== Arabidopsis thaliana Protein HEAT INTOLERANT 4 (HIT4) ==

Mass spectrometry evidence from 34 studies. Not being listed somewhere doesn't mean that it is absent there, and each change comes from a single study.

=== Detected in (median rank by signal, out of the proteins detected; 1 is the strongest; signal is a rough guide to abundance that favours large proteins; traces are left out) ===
• embryo [no. 480 of 1900 (1 study)]
• mature pollen [no. 730 of 3700 (1 study)]
• cell suspension culture [no. 930 of 4800 (1 study)]
• cultured cells [no. 1400 of 3500 (3 studies, 390 to 2300)]
• seed [no. 2300 of 7800 (1 study)]
• seedling [no. 1900 of 5000 (11 studies, middle half 1200 to 2700)]
• root [no. 2000 of 5700 (6 studies, 680 to 3100)]
• whole plant [no. 2300 of 6500 (3 studies, 1600 to 3700)]
• shoot [no. 2600 of 6000 (3 studies, 2400 to 3900)]
• leaf epidermis (Arabidopsis thaliana with Fusarium graminearum) [no. 2100 of 3600 (1 study)]
• rosette [no. 2300 of 4000 (2 studies, 1400 to 3200)]
• leaf [no. 2200 of 3200 (3 studies, 2000 to 2700)]
• leaf epidermis [no. 2300 of 3700 (1 study)]

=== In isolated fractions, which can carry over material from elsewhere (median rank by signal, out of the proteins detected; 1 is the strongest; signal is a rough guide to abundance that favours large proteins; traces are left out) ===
• leaf, cell wall [no. 330 of 2300 (1 study)]

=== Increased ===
• nitrogen starvation vs control with nitrogen [Arabidopsis thaliana Col-0 plants]: 5.4× (n=4)
• nitrogen starvation vs control with nitrogen, in atg5 knockout [Arabidopsis thaliana plants]: 15× (n=4)
• nitrogen starvation vs control with nitrogen, in atg7 knockout [Arabidopsis thaliana plants]: 6.8× (n=4)
• nitrogen starvation vs control with nitrogen, in atg8 nine-gene mutant [Arabidopsis thaliana plants]: 6.1× (n=4)

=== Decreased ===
• carbon starvation vs control with carbon [Arabidopsis thaliana Col-0 plants]: 4.8× (n=4)

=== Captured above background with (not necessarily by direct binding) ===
• ERC1-TurboID pull-down vs TurboID alone [streptavidin pull-downs of biotinylated proteins from Arabidopsis thaliana seedlings expressing TurboID]: 2.3× (n=3)
• histone H2B-TurboID pull-down vs nuclear TurboID-YFP control [biotin-labelled streptavidin pull-downs from transgenic Arabidopsis thaliana seedlings expressing nuclear TurboID-YFP]: 3.2× (n=3)